serC (Phosphoserine aminotransferase) in Mycolicibacterium smegmatis

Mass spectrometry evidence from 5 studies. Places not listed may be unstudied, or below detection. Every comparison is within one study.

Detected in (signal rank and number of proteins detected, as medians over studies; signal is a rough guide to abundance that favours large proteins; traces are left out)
- cultured cells	rank 180 of 3200 (4 studies, 82 to 310)

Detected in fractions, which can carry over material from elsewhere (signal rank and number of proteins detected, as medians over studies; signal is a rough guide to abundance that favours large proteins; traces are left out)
- cultured cells, soluble fraction	rank 250 of 1600 (1 study)
- cultured cells, ribosomes	rank 790 of 3100 (1 study)